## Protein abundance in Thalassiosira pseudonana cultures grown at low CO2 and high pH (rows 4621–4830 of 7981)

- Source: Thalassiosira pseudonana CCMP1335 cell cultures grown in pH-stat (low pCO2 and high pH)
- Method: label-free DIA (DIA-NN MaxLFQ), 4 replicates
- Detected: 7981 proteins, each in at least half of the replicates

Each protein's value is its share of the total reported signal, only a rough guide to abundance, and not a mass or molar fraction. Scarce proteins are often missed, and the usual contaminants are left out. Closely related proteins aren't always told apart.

4621. THAPSDRAFT_32555 – Uncharacterized protein [B8BWW6] | 8.6 ppm
4622. THAPSDRAFT_5262 – Phorbol-ester/DAG-type domain-containing protein [B8C2F1] | 8.6 ppm
4623. THAPSDRAFT_6535 – SET domain-containing protein [B8C4L4] | 8.6 ppm
4624. THAPSDRAFT_1500 – protein disulfide-isomerase [B8BR46] | 8.6 ppm
4625. THAPSDRAFT_24897 – DUF7495 domain-containing protein [B8CCN8] | 8.6 ppm
4626. THAPSDRAFT_262474 – Rad51/RecA-like protein [B8C2F0] | 8.6 ppm
4627. THAPSDRAFT_36764 – amino-acid N-acetyltransferase [B8CAS2] | 8.5 ppm
4628. THAPSDRAFT_5801 – Uncharacterized protein [B8C3Y0] | 8.5 ppm
4629. THAPSDRAFT_37665 – V-type H+ transporting ATPase [B8CDQ3] | 8.5 ppm
4630. THAPSDRAFT_23938 – Helicase-associated domain-containing protein [B8C7X1] | 8.5 ppm
4631. THAPSDRAFT_25811 – Mon2 C-terminal domain-containing protein [B8CG39] | 8.5 ppm
4632. THAPSDRAFT_10471 – Glycosyltransferase 2-like domain-containing protein [B8LCR4] | 8.5 ppm
4633. THAPSDRAFT_22993 – ATP-grasp domain-containing protein [B8C574] | 8.5 ppm
4634. THAPSDRAFT_3020 – Uncharacterized protein [B8BW08] | 8.5 ppm
4635. THAPSDRAFT_12084 – Sulfotransferase domain-containing protein [B8CGE8] | 8.5 ppm
4636. THAPSDRAFT_10585 – Uncharacterized protein [B8CDY5] | 8.5 ppm
4637. THAPSDRAFT_264610 – Xaa-Pro dipeptidase [B8LDI3] | 8.5 ppm
4638. THAPS_264486 – Integrin domain-containing protein [B5YLH5] | 8.5 ppm
4639. THAPSDRAFT_12095 – Metallo-beta-lactamase domain-containing protein [B8CGF9] | 8.5 ppm
4640. THAPSDRAFT_38768 – MYB DNA binding protein/ transcription factor-like protein [B8CFL2] | 8.5 ppm
4641. THAPSDRAFT_17095 – protein-serine/threonine phosphatase [B8BZB6] | 8.5 ppm
4642. THAPS_35624 – Glyoxylase domain-containing protein [B5YMI5] | 8.5 ppm
4643. THAPSDRAFT_5496 – Uncharacterized protein [B8C328] | 8.5 ppm
4644. THAPSDRAFT_23052 – CAP-Gly domain-containing protein [B8C5G5] | 8.5 ppm
4645. THAPSDRAFT_31259 – Helicase-associated domain-containing protein [B8BQM5] | 8.5 ppm
4646. THAPSDRAFT_4580 – 3'(2'),5'-bisphosphate nucleotidase [B8BZP5] | 8.5 ppm
4647. THAPSDRAFT_1833 – Uncharacterized protein [B8BS26] | 8.5 ppm
4648. THAPSDRAFT_16796 – Methyltransferase type 11 domain-containing protein [B8BXL6] | 8.4 ppm
4649. THAPSDRAFT_23770 – BTB domain-containing protein [B8C6Z3] | 8.4 ppm
4650. THAPSDRAFT_22891 – Uncharacterized protein [B8C3R7] | 8.4 ppm
4651. THAPSDRAFT_23043 – Uncharacterized protein [B8C5F1] | 8.4 ppm
4652. THAPSDRAFT_24792 – U-box domain-containing protein [B8CC57] | 8.4 ppm
4653. THAPSDRAFT_5699 – Uncharacterized protein [B8C3N0] | 8.4 ppm
4654. THAPSDRAFT_25129 – Pentacotripeptide-repeat region of PRORP domain-containing protein [B8LCI2] | 8.4 ppm
4655. THAPSDRAFT_10441 – t-SNARE coiled-coil homology domain-containing protein [B8LCN4] | 8.4 ppm
4656. THAPSDRAFT_10487 – Sulfotransferase domain-containing protein [B8LCT1] | 8.4 ppm
4657. THAPSDRAFT_31599 – FAD synthase [B8BQL2] | 8.4 ppm
4658. THAPSDRAFT_3166 – Uncharacterized protein [B8BX03] | 8.4 ppm
4659. THAPSDRAFT_14374 – Digalactosyldiacylglycerol synthase 2, chloroplastic [B8LDQ2] | 8.4 ppm
4660. THAPSDRAFT_4104 – Uncharacterized protein [B8C0Y1] | 8.4 ppm
4661. THAPSDRAFT_20583 – G-patch domain-containing protein [B8BST7] | 8.4 ppm
4662. THAPSDRAFT_3017 – VTT domain-containing protein [B8BW05] | 8.4 ppm
4663. THAPSDRAFT_22258 – PUB domain-containing protein [B8BZB4] | 8.4 ppm
4664. THAPSDRAFT_21925 – NAD-dependent epimerase/dehydratase domain-containing protein [B8BYS7] | 8.4 ppm
4665. MYB27 – MYB DNA binding protein/ transcription factor-like protein [B8CEW4] | 8.4 ppm
4666. THAPSDRAFT_20996 – BZIP domain-containing protein [B8BRY8] | 8.4 ppm
4667. THAPSDRAFT_9303 – BED-type domain-containing protein [B8CAY0] | 8.4 ppm
4668. THAPS_6774 – Uncharacterized protein [B5YMF9] | 8.4 ppm
4669. THAPSDRAFT_32684 – uracil phosphoribosyltransferase [B8BYV0] | 8.4 ppm
4670. PGAM4 – phosphoglycerate mutase (2,3-diphosphoglycerate-dependent) [B8C6Y6] | 8.4 ppm
4671. THAPSDRAFT_15351 – Protein kinase domain-containing protein [B8BQL4] | 8.4 ppm
4672. THAPSDRAFT_5780 – Uncharacterized protein [B8C3V8] | 8.4 ppm
4673. THAPSDRAFT_262599 – Helicase-associated domain-containing protein [B8C3F7] | 8.4 ppm
4674. THAPSDRAFT_27688 – Tryptophan synthase beta chain-like PALP domain-containing protein [B8BWK9] | 8.3 ppm
4675. THAPSDRAFT_2126 – Uncharacterized protein [B8BTG1] | 8.3 ppm
4676. THAPSDRAFT_22059 – Uncharacterized protein [B8C0T1] | 8.3 ppm
4677. THAPSDRAFT_21332 – Magnesium transporter [B8BUQ2] | 8.3 ppm
4678. THAPSDRAFT_22888 – Methyltransferase domain-containing protein [B8C3R2] | 8.3 ppm
4679. THAPSDRAFT_25249 – Uncharacterized protein [B8CE36] | 8.3 ppm
4680. THAPS_35340 – Flagellar associated protein [B5YNX0] | 8.3 ppm
4681. THAPSDRAFT_9495 – Uncharacterized protein [B8CBH4] | 8.3 ppm
4682. THAPSDRAFT_21447 – Uncharacterized protein [B8BVA5] | 8.3 ppm
4683. THAPSDRAFT_35005 – Cryptochrome DASH [B8C568] | 8.3 ppm
4684. THAPSDRAFT_20771 – Uncharacterized protein [B8BQK9] | 8.3 ppm
4685. THAPSDRAFT_21280 – WW domain-containing protein [B8BUD2] | 8.3 ppm
4686. THAPSDRAFT_2023 – Helicase-associated domain-containing protein [B8BSL3] | 8.3 ppm
4687. THAPSDRAFT_17919 – Pirin N-terminal domain-containing protein [B8BWL0] | 8.3 ppm
4688. THAPSDRAFT_3564 – THH1/TOM1/TOM3 domain-containing protein [B8BY52] | 8.3 ppm
4689. THAPSDRAFT_24127 – Radical SAM core domain-containing protein [B8C948] | 8.3 ppm
4690. THAPSDRAFT_7633 – FPL domain-containing protein [B8C730] | 8.3 ppm
4691. THAPSDRAFT_6584 – PWI domain-containing protein [B8C4R1] | 8.3 ppm
4692. THAPSDRAFT_21387 – Peptidase M48 domain-containing protein [B8BV22] | 8.3 ppm
4693. THAPSDRAFT_25688 – Protein HIRA-like C-terminal domain-containing protein [B8CF99] | 8.3 ppm
4694. THAPSDRAFT_11693 – Threonyl/alanyl tRNA synthetase SAD domain-containing protein [B8CFA3] | 8.3 ppm
4695. THAPSDRAFT_29771 – Serine/threonine-protein kinase TOR [B8CAU9] | 8.3 ppm
4696. THAPSDRAFT_3192 – Ketoreductase domain-containing protein [B8BX30] | 8.2 ppm
4697. THAPSDRAFT_35982 – Uncharacterized protein [B8C717] | 8.2 ppm
4698. THAPSDRAFT_24133 – Uncharacterized protein [B8C959] | 8.2 ppm
4699. THAPSDRAFT_4064 – RmlD-like substrate binding domain-containing protein [B8C0U1] | 8.2 ppm
4700. THAPSDRAFT_21947 – Uncharacterized protein [B8BYW4] | 8.2 ppm
4701. THAPSDRAFT_5298 – NB-ARC domain-containing protein [B8C2I8] | 8.2 ppm
4702. THAPSDRAFT_20681 – Integrator complex subunit 1 RPB2-binding domain-containing protein [B8BQ18] | 8.2 ppm
4703. THAPSDRAFT_34785 – Prokaryotic-type class I peptide chain release factors domain-containing protein [B8C4U4] | 8.2 ppm
4704. THAPSDRAFT_9834 – Uncharacterized protein [B8CCE9] | 8.2 ppm
4705. THAPS_23374 – HMG box domain-containing protein [B5YMD1] | 8.2 ppm
4706. THAPSDRAFT_6167 – Anaphase-promoting complex subunit 2 [B8C5R7] | 8.2 ppm
4707. THAPSDRAFT_22462 – Ribosomal RNA methyltransferase FtsJ domain-containing protein [B8C0H1] | 8.2 ppm
4708. THAPSDRAFT_39726 – Uncharacterized protein [B8BVV5] | 8.2 ppm
4709. THAPSDRAFT_20923 – DUF1279 domain-containing protein [B8BRH8] | 8.2 ppm
4710. THAPSDRAFT_4295 – Uncharacterized protein [B8C1G8] | 8.2 ppm
4711. THAPSDRAFT_7446 – SET domain-containing protein [B8C6J3] | 8.1 ppm
4712. THAPS_23491 – RING-type domain-containing protein [B5YN66] | 8.1 ppm
4713. THAPSDRAFT_261692 – FYVE-type domain-containing protein [B8BX48] | 8.1 ppm
4714. THAPSDRAFT_23031 – UBA domain-containing protein [B8C5D2] | 8.1 ppm
4715. THAPSDRAFT_24051 – DUF6824 domain-containing protein [B8C8K2] | 8.1 ppm
4716. THAPSDRAFT_1600 – alpha-1,3-mannosyl-glycoprotein 2-beta-N-acetylglucosaminyltransferase [B8BRE8] | 8.1 ppm
4717. THAPSDRAFT_4357 – RRM Nup35-type domain-containing protein [B8BZ20] | 8.1 ppm
4718. THAPSDRAFT_20619 – Uncharacterized protein [B8BT27] | 8.1 ppm
4719. THAPSDRAFT_24684 – PDZ domain-containing protein [B8CBK8] | 8.1 ppm
4720. THAPSDRAFT_24660 – Uncharacterized protein [B8CBE1] | 8.1 ppm
4721. THAPSDRAFT_3874 – Uncharacterized protein [B8BW75] | 8.1 ppm
4722. THAPSDRAFT_37881 – DUF3172 domain-containing protein [B8CE64] | 8.1 ppm
4723. THAPSDRAFT_35046 – NAD-dependent epimerase/dehydratase domain-containing protein [B8C5I0] | 8.1 ppm
4724. THAPSDRAFT_269449 – VASt domain-containing protein [B8C8I7] | 8.1 ppm
4725. THAPS_7100 – Uncharacterized protein [B5YNC6] | 8.1 ppm
4726. THAPS_41425 – malate dehydrogenase [B5YNR1] | 8.1 ppm
4727. THAPSDRAFT_20845 – Uncharacterized protein [B8BR22] | 8.1 ppm
4728. THAPSDRAFT_20921 – Peptidase M50 domain-containing protein [B8BRH1] | 8.1 ppm
4729. THAPSDRAFT_4445 – Uncharacterized protein [B8BZA8] | 8.1 ppm
4730. THAPSDRAFT_22347 – Palmitoyltransferase [B8BZT9] | 8.1 ppm
4731. THAPSDRAFT_31193 – Pseudouridine-5'-phosphate glycosidase [B8BQB6] | 8.1 ppm
4732. THAPSDRAFT_25499 – Uncharacterized protein [B8LDH4] | 8.1 ppm
4733. THAPSDRAFT_25539 – Helicase ATP-binding domain-containing protein [B8LDS3] | 8 ppm
4734. THAPSDRAFT_37336 – BEACH domain-containing protein [B8CCN1] | 8 ppm
4735. THAPSDRAFT_1563 – AB hydrolase-1 domain-containing protein [B8BRA9] | 8 ppm
4736. THAPSDRAFT_263929 – Transporter [B8CAN3] | 8 ppm
4737. THAPSDRAFT_7558 – ApaG domain-containing protein [B8C6V4] | 8 ppm
4738. THAPSDRAFT_268362 – AP2/ERF domain-containing protein [B8BVK2] | 8 ppm
4739. THAPS_35424 – Protein kinase domain-containing protein [B5YN81] | 8 ppm
4740. THAPSDRAFT_262287 – N-acetylgalactosaminide beta-1,3-galactosyltransferase [B8C087] | 8 ppm
4741. THAPSDRAFT_6459 – Uncharacterized protein [B8C4D5] | 8 ppm
4742. THAPSDRAFT_263801 – Pseudouridine synthase RsuA/RluA-like domain-containing protein [B8LC17] | 8 ppm
4743. THAPSDRAFT_22807 – tRNA (guanine(46)-N(7))-methyltransferase [B8C390] | 8 ppm
4744. THAPSDRAFT_5579 – AB hydrolase-1 domain-containing protein [B8C3A8] | 8 ppm
4745. THAPSDRAFT_22266 – Uncharacterized protein [B8BZD1] | 8 ppm
4746. THAPSDRAFT_3795 – Helicase-associated domain-containing protein [B8BYT3] | 8 ppm
4747. THAPSDRAFT_17511 – DUS-like FMN-binding domain-containing protein [B8C9P9] | 8 ppm
4748. THAPSDRAFT_11951 – Uncharacterized protein [B8CG14] | 8 ppm
4749. THAPSDRAFT_4260 – Protein LST8 homolog [B8C1D3] | 8 ppm
4750. THAPSDRAFT_39698 – DNA-directed RNA polymerase subunit [B8BVN7] | 8 ppm
4751. THAPSDRAFT_25484 – Protein LTV1 homolog [B8LDC4] | 8 ppm
4752. THAPSDRAFT_882 – Uncharacterized protein [B8BSQ2] | 8 ppm
4753. THAPSDRAFT_21589 – Fibronectin type-III domain-containing protein [B8BWR7] | 8 ppm
4754. THAPSDRAFT_39062 – tRNA/rRNA methyltransferase SpoU type domain-containing protein [B8BQE1] | 8 ppm
4755. THAPSDRAFT_1909 – Plant like protein [B8BS98] | 8 ppm
4756. THAPSDRAFT_22776 – Nucleotide-diphospho-sugar transferase domain-containing protein [B8C326] | 8 ppm
4757. THAPS_6734 – DUF7495 domain-containing protein [B5YMB7] | 7.9 ppm
4758. THAPSDRAFT_21798 – Vacuolar protein 8 [B8BY22] | 7.9 ppm
4759. THAPSDRAFT_3265 – C3HC-type domain-containing protein [B8BXA4] | 7.9 ppm
4760. THAPSDRAFT_5799 – protein-tyrosine-phosphatase [B8C3X8] | 7.9 ppm
4761. THAPSDRAFT_8564 – Sulfotransferase domain-containing protein [B8C9V5] | 7.9 ppm
4762. THAPSDRAFT_269392 – DUF92 domain-containing protein [B8C7J6] | 7.9 ppm
4763. THAPSDRAFT_5205 – Gag1-like clamp domain-containing protein [B8C294] | 7.9 ppm
4764. THAPSDRAFT_23179 – Tr-type G domain-containing protein [B8C667] | 7.9 ppm
4765. THAPSDRAFT_264858 – FAD-binding domain-containing protein [B8CFW2] | 7.9 ppm
4766. THAPSDRAFT_8926 – Enoyl reductase (ER) domain-containing protein [B8C9W2] | 7.9 ppm
4767. THAPSDRAFT_3298 – Sugar transporter SWEET1 [B8BXE0] | 7.9 ppm
4768. THAPSDRAFT_262126 – Narf-like protein [B8BZ19] | 7.9 ppm
4769. THAPSDRAFT_24197 – BTB domain-containing protein [B8C9J5] | 7.9 ppm
4770. THAPS_23427 – very-long-chain (3R)-3-hydroxyacyl-CoA dehydratase [B5YMP8] | 7.9 ppm
4771. THAPSDRAFT_3202 – NFACT RNA-binding domain-containing protein [B8BX40] | 7.9 ppm
4772. THAPSDRAFT_37458 – CobW C-terminal domain-containing protein [B8CCE5] | 7.9 ppm
4773. THAPSDRAFT_21220 – Ku domain-containing protein [B8BTZ8] | 7.9 ppm
4774. THAPSDRAFT_261808 – Helicase-associated domain-containing protein [B8BXY2] | 7.9 ppm
4775. THAPSDRAFT_22237 – Chitin-binding type-2 domain-containing protein [B8BZ81] | 7.9 ppm
4776. THAPSDRAFT_9168 – Acid phosphatase [B8CAJ7] | 7.9 ppm
4777. THAPSDRAFT_24763 – Matrin-type domain-containing protein [B8CC00] | 7.9 ppm
4778. THAPSDRAFT_33806 – Mago nashi-like protein [B8C092] | 7.9 ppm
4779. AOX1_2 – Mitochondrial alternative oxidase [B8CF37] | 7.9 ppm
4780. THAPSDRAFT_21956 – ACT domain-containing protein [B8BYX5] | 7.8 ppm
4781. THAPSDRAFT_269896 – MIOS-like alpha-solenoid domain-containing protein [B8CDZ4] | 7.8 ppm
4782. THAPSDRAFT_3404 – Retinoblastoma-associated protein B-box domain-containing protein [B8BXP7] | 7.8 ppm
4783. THAPSDRAFT_21042 – Uncharacterized protein [B8BS76] | 7.8 ppm
4784. THAPSDRAFT_36186 – Ribosome silencing factor [B8C8G7] | 7.8 ppm
4785. THAPSDRAFT_18388 – E2 ubiquitin-conjugating enzyme [B8CA40] | 7.8 ppm
4786. THAPSDRAFT_34591 – Pre-mRNA-splicing factor 38 [B8C555] | 7.8 ppm
4787. THAPSDRAFT_21769 – Methyltransferase FkbM domain-containing protein [B8BXW4] | 7.8 ppm
4788. THAPSDRAFT_14708 – Radical SAM core domain-containing protein [B8LDJ4] | 7.8 ppm
4789. THAPSDRAFT_5623 – Phosphoglycolate phosphatase [B8C3F3] | 7.8 ppm
4790. THAPSDRAFT_1926 – Sulfotransferase domain-containing protein [B8BSB5] | 7.8 ppm
4791. THAPSDRAFT_11779 – SET domain-containing protein [B8CFI8] | 7.8 ppm
4792. THAPSDRAFT_9884 – SET domain-containing protein [B8CCJ8] | 7.8 ppm
4793. THAPSDRAFT_25522 – Uncharacterized protein [B8LDN4] | 7.8 ppm
4794. THAPSDRAFT_3733 – Glutaredoxin domain-containing protein [B8BYM0] | 7.8 ppm
4795. THAPSDRAFT_40335 – Topoisomerase [B8BZH3] | 7.8 ppm
4796. THAPSDRAFT_35768 – Gamma-glutamylcyclotransferase AIG2-like domain-containing protein [B8C7E3] | 7.8 ppm
4797. THAPSDRAFT_23916 – PDZ domain-containing protein [B8C7R8] | 7.8 ppm
4798. THAPSDRAFT_262613 – Serine/threonine-protein phosphatase 2A activator [B8C3L4] | 7.8 ppm
4799. THAPSDRAFT_21176 – DUF6314 domain-containing protein [B8BTR6] | 7.7 ppm
4800. PSB_2 – 26S proteasome subunit beta type 1-like protein [B8C9K6] | 7.7 ppm
4801. THAPSDRAFT_1611 – Uncharacterized protein [B8BRF8] | 7.7 ppm
4802. THAPSDRAFT_8552 – C2 DOCK-type domain-containing protein [B8C9U2] | 7.7 ppm
4803. THAPSDRAFT_23674 – DUF6824 domain-containing protein [B8C6F8] | 7.7 ppm
4804. THAPSDRAFT_264001 – Oxidoreductase [B8CBB9] | 7.7 ppm
4805. THAPSDRAFT_5906 – Uncharacterized protein [B8C503] | 7.7 ppm
4806. THAPSDRAFT_23850 – Uncharacterized protein [B8C7F2] | 7.7 ppm
4807. THAPSDRAFT_1020 – ADP-ribosylglycohydrolase [B8BT40] | 7.7 ppm
4808. GDCH – Glycine cleavage system H protein [B8C5A8] | 7.7 ppm
4809. THAPSDRAFT_22765 – Uncharacterized protein [B8C310] | 7.7 ppm
4810. THAPSDRAFT_40206 – Uncharacterized protein [B8C186] | 7.7 ppm
4811. THAPSDRAFT_21752 – DUF6824 domain-containing protein [B8BXT0] | 7.7 ppm
4812. THAPSDRAFT_268943 – Calcineurin-like phosphoesterase domain-containing protein [B8C3L5] | 7.7 ppm
4813. THAPSDRAFT_32181 – J domain-containing protein [B8BVE7] | 7.7 ppm
4814. THAPSDRAFT_41521 – Carboxypeptidase [B8C6S0] | 7.7 ppm
4815. THAPSDRAFT_5241 – Uncharacterized protein [B8C2D1] | 7.7 ppm
4816. THAPSDRAFT_5309 – Methyltransferase domain-containing protein [B8C2J9] | 7.7 ppm
4817. THAPSDRAFT_24357 – Uncharacterized protein [B8LC27] | 7.7 ppm
4818. THAPSDRAFT_23949 – Uncharacterized protein [B8C7Z6] | 7.7 ppm
4819. THAPSDRAFT_22482 – Pre-rRNA-processing protein Ipi1 N-terminal domain-containing protein [B8C0M1] | 7.7 ppm
4820. THAPS_6874 – Uncharacterized protein [B5YMQ6] | 7.7 ppm
4821. THAPS_16675 – Uncharacterized protein [B5YNV4] | 7.6 ppm
4822. THAPSDRAFT_263770 – Uncharacterized protein [B8LBR7] | 7.6 ppm
4823. THAPSDRAFT_3398 – CMP/dCMP-type deaminase domain-containing protein [B8BXN9] | 7.6 ppm
4824. THAPSDRAFT_22566 – Uncharacterized protein [B8C1V3] | 7.6 ppm
4825. THAPSDRAFT_37615 – Divinyl chlorophyllide a 8-vinyl-reductase, chloroplastic [B8CD46] | 7.6 ppm
4826. THAPSDRAFT_25633 – Anaphase-promoting complex subunit 5 [B8CET8] | 7.6 ppm
4827. THAPSDRAFT_7742 – Uncharacterized protein [B8C7E1] | 7.6 ppm
4828. THAPS_23474 – Uncharacterized protein [B5YN20] | 7.6 ppm
4829. THAPSDRAFT_5743 – BTB domain-containing protein [B8C3S2] | 7.6 ppm
4830. RPE1 – Ribulose-phosphate 3-epimerase [B5YMI7] | 7.6 ppm